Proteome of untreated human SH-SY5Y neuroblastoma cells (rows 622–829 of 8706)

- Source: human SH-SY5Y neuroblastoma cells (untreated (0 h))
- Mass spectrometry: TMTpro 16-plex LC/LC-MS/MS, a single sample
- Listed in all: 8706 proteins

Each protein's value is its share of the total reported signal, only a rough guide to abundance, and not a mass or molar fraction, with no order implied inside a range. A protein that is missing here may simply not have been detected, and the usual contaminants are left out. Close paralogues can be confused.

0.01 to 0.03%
symbol	protein
A0A1W2PNV4	Actin-related protein 2/3 complex subunit 1A
ACTN1	Alpha-actinin-1
ADH5	Alcohol dehydrogenase class-3
ADNP	Activity-dependent neuroprotector homeobox protein
AFG3L2	Mitochondrial inner membrane m-AAA protease component AFG3L2
AIMP1	Aminoacyl tRNA synthase complex-interacting multifunctional protein 1
AIMP2	Aminoacyl tRNA synthase complex-interacting multifunctional protein 2
ALDH7A1	Alpha-aminoadipic semialdehyde dehydrogenase
ANP32E	Acidic leucine-rich nuclear phosphoprotein 32 family member E
ANXA5	Annexin A5
API5	Apoptosis inhibitor 5
ARCN1	Coatomer subunit delta
ARF1	ADP-ribosylation factor 1
ARF5	ADP-ribosylation factor 5
ARFIP1	Arfaptin-1
ARFIP2	Arfaptin-2
ARHGAP1	Rho GTPase-activating protein 1
ARPC1A	Actin-related protein 2/3 complex subunit 1A
ARPC3	Actin-related protein 2/3 complex subunit 3
ARPC4	Actin-related protein 2/3 complex subunit 4
ATIC	Bifunctional purine biosynthesis protein ATIC
ATP1A1	Sodium/potassium-transporting ATPase subunit alpha-1
ATP5F1C	ATP synthase F(1) complex subunit gamma, mitochondrial
ATP5F1D	ATP synthase F(1) complex subunit delta, mitochondrial
B4DGB3	Kinesin light chain
B4DPL5	cDNA FLJ51517, moderately similar to Aromatic-L-amino-acid decarboxylase
B4DTK3	cDNA FLJ57891, highly similar to Tropomyosin beta chain
BANF1	Barrier-to-autointegration factor
BTF3L4	Transcription factor BTF3 homolog 4
BZW2	eIF5-mimic protein 1
CASP8AP2	CASP8-associated protein 2
CBX5	Chromobox protein homolog 5
CCT6B	T-complex protein 1 subunit zeta-2
CDK1	Cyclin-dependent kinase 1
CELF1	CUGBP Elav-like family member 1
CHD4	Chromodomain-helicase-DNA-binding protein 4
CHERP	Calcium homeostasis endoplasmic reticulum protein
COMT	Catechol O-methyltransferase
COPG2	Coatomer subunit gamma-2
CTBP1	C-terminal-binding protein 1
CUL1	Cullin-1
CYCS	Cytochrome c
DBNL	Drebrin-like protein
DCTN1	Dynactin subunit 1
DDOST	Dolichyl-diphosphooligosaccharide--protein glycosyltransferase 48 kDa subunit
DDX27	Probable ATP-dependent RNA helicase DDX27
DDX46	Probable ATP-dependent RNA helicase DDX46
DIABLO	Diablo IAP-binding mitochondrial protein
DNM1L	Dynamin-1-like protein
E7EVH7	Kinesin light chain
ECH1	Delta(3,5)-Delta(2,4)-dienoyl-CoA isomerase, mitochondrial
EIF2S1	Eukaryotic translation initiation factor 2 subunit 1
EIF3J	Eukaryotic translation initiation factor 3 subunit J
EIF4G1	Eukaryotic translation initiation factor 4 gamma 1
EIF4H	Eukaryotic translation initiation factor 4H
ELAVL1	ELAV-like protein 1
ERP44	Endoplasmic reticulum resident protein 44
ESD	S-formylglutathione hydrolase
ETF1	Eukaryotic peptide chain release factor subunit 1
F8W031	DUF3456 domain-containing protein
FARSB	Phenylalanine--tRNA ligase beta subunit
FTO	Alpha-ketoglutarate-dependent dioxygenase FTO
FTSJ3	pre-rRNA 2'-O-ribose RNA methyltransferase FTSJ3
FUBP3	Far upstream element-binding protein 3
FUS	RNA-binding protein FUS
FXR2	RNA-binding protein FXR2
FXR2_7518068_746aa	
G3BP1	Ras GTPase-activating protein-binding protein 1
GLG1	Golgi apparatus protein 1
GLS	Glutaminase kidney isoform, mitochondrial
GNA12	Guanine nucleotide-binding protein subunit alpha-12
GNB3	Guanine nucleotide-binding protein G(I)/G(S)/G(T) subunit beta-3
GPRIN1	G protein-regulated inducer of neurite outgrowth 1
GPS1	COP9 signalosome complex subunit 1
H0YHG0	DnaJ homolog subfamily C member 14
HARS2	Histidine--tRNA ligase, mitochondrial
HAX1	HCLS1-associated protein X-1
HDAC1	Histone deacetylase 1
HK2	Hexokinase-2
HSD17B4	Peroxisomal multifunctional enzyme type 2
HSP90AA5P	Putative heat shock protein HSP 90-alpha A5
HSPB1	Heat shock protein beta-1
IPO7	Importin-7
IST1	IST1 homolog
ITPR2	Inositol 1,4,5-trisphosphate-gated calcium channel ITPR2
KARS1	Lysine--tRNA ligase
KHDRBS3	KH domain-containing, RNA-binding, signal transduction-associated protein 3
KHDRBS3_136469737_470aa	
KIF21A	Kinesin-like protein KIF21A
KIF5A	Kinesin heavy chain isoform 5A
KIF5C	Kinesin heavy chain isoform 5C
KLC1	Kinesin light chain 1
LMAN1	Protein ERGIC-53
MAP4	Microtubule-associated protein
MAP4K4	Mitogen-activated protein kinase kinase kinase kinase 4
MAPRE1	Microtubule-associated protein RP/EB family member 1
MCM6	DNA replication licensing factor MCM6
MDN1	Midasin
MSH6	DNA mismatch repair protein Msh6
MTA2	Metastasis-associated protein MTA2
MTA3	Metastasis-associated protein MTA3
MTHFD1L	Formyltetrahydrofolate synthetase
MYBBP1A	Myb-binding protein 1A
MYO1B	Unconventional myosin-Ib
NAA15	N-alpha-acetyltransferase 15, NatA auxiliary subunit
NAP1L4	NAP1L4/NUTM1D fusion protein
NARS1	Asparagine--tRNA ligase, cytoplasmic
NAXE	NAD(P)H-hydrate epimerase
NCSTN	Nicastrin
NDUFA2	NADH dehydrogenase [ubiquinone] 1 alpha subcomplex subunit 2
NDUFA8	NADH dehydrogenase [ubiquinone] 1 alpha subcomplex subunit 8
NDUFAB1	Acyl carrier protein, mitochondrial
NDUFB11	NADH dehydrogenase [ubiquinone] 1 beta subcomplex subunit 11, mitochondrial
NSDHL	Sterol-4-alpha-carboxylate 3-dehydrogenase, decarboxylating
NSF	Vesicle-fusing ATPase
NSFL1C	NSFL1 cofactor p47
NUP133	Nuclear pore complex protein Nup133
NUP153	Nuclear pore complex protein Nup153
NUP62	Nuclear pore glycoprotein p62
P4HA1	Prolyl 4-hydroxylase subunit alpha-1
PAK2	Serine/threonine-protein kinase PAK 2
PARK7	Parkinson disease protein 7
PBRM1	Protein polybromo-1
PCBP3	Poly(rC)-binding protein 3
PDCD6IP	Programmed cell death 6-interacting protein
PFDN1	Prefoldin subunit 1
PFKM	ATP-dependent 6-phosphofructokinase, muscle type
PGM1	Phosphoglucomutase-1
PGRMC2	Membrane-associated progesterone receptor component 2
PHF6	PHD finger protein 6
PHYHIPL	Phytanoyl-CoA hydroxylase-interacting protein-like
PLEC	Plectin
PNN	Pinin
PPA2	Inorganic pyrophosphatase 2, mitochondrial
PPIH	Peptidyl-prolyl cis-trans isomerase H
PPP1CB	Serine/threonine-protein phosphatase PP1-beta catalytic subunit
PPP2CA	Serine/threonine-protein phosphatase 2A catalytic subunit alpha isoform
PPP2CB	Serine/threonine-protein phosphatase 2A catalytic subunit beta isoform
PPP3CA	Protein phosphatase 3 catalytic subunit alpha
PRPF3	U4/U6 small nuclear ribonucleoprotein Prp3
PRPF4	U4/U6 small nuclear ribonucleoprotein Prp4
PRPF8	Pre-mRNA-processing-splicing factor 8
PSMA4	Proteasome subunit alpha type-4
PSMB7	Proteasome subunit beta type-7
PSMC6	26S proteasome regulatory subunit 10B
PSMD14	26S proteasome non-ATPase regulatory subunit 14
PTBP1	Polypyrimidine tract-binding protein 1
PURA	Transcriptional activator protein Pur-alpha
PYCR2	Pyrroline-5-carboxylate reductase 2
PYGB	Glycogen phosphorylase, brain form
RAB10	Ras-related protein Rab-10
RARS1	Arginine--tRNA ligase, cytoplasmic
RBBP7	Histone-binding protein RBBP7
RBM12	RNA-binding protein 12
RBM25	RNA-binding protein 25
RFC4	Replication factor C subunit 4
RPL10A	Large ribosomal subunit protein uL1
RPL17	Large ribosomal subunit protein uL22
RPL18	Large ribosomal subunit protein eL18
RPL27A	Large ribosomal subunit protein uL15
RPL29	Large ribosomal subunit protein eL29
RPL8	Large ribosomal subunit protein uL2
RPS12	Small ribosomal subunit protein eS12
RPS15A	Small ribosomal subunit protein uS8
RRP9	U3 small nucleolar RNA-interacting protein 2
SAFB2	Scaffold attachment factor B2
SARNP	SAP domain-containing ribonucleoprotein
SART3	Spliceosome associated factor 3, U4/U6 recycling protein
SEC11A	Signal peptidase complex catalytic subunit SEC11A
SEPTIN11	Septin-11
SF3A2	Splicing factor 3A subunit 2
SF3B1	Splicing factor 3B subunit 1
SMARCC2	SWI/SNF complex subunit SMARCC2
SMARCE1	SWI/SNF-related matrix-associated actin-dependent regulator of chromatin subfamily E member 1
SMC2	Structural maintenance of chromosomes protein 2
SMC3	Structural maintenance of chromosomes protein 3
SMCHD1	Structural maintenance of chromosomes flexible hinge domain-containing protein 1
SNRPG	Small nuclear ribonucleoprotein G
SNW1	SNW domain-containing protein 1
SSB	Lupus La protein
STAG2	Cohesin subunit SA-2
STMN4	Stathmin-4
STRBP	Spermatid perinuclear RNA-binding protein
STT3A	Dolichyl-diphosphooligosaccharide--protein glycosyltransferase subunit STT3A
SYNE2	Nesprin-2
T2DQ69	MAP3K3/DDX42 fusion protein 1
Tag-143	customer FKBP
TAGLN3	Transgelin-3
TALDO1	Transaldolase
TARDBP	TAR DNA-binding protein 43
TBRG4	FAST kinase domain-containing protein 4
TLN2	Talin-2
TNIK	TRAF2 and NCK-interacting protein kinase
TOP1	DNA topoisomerase 1
TUBB4A	Tubulin beta-4A chain
UGGT1	UDP-glucose:glycoprotein glucosyltransferase 1
UMPS	Uridine 5'-monophosphate synthase
UQCRC2	Cytochrome b-c1 complex subunit 2, mitochondrial
USP5	Ubiquitin carboxyl-terminal hydrolase 5
VIM	Vimentin
VPS4B	Vacuolar protein sorting-associated protein 4B
WDR5	WD repeat-containing protein 5
WDR82	WD repeat-containing protein 82
XPO1	Exportin-1
XRCC1	DNA repair protein XRCC1
XRCC5	X-ray repair cross-complementing protein 5
XRN2	5'-3' exoribonuclease 2
ZC3H18	Zinc finger CCCH domain-containing protein 18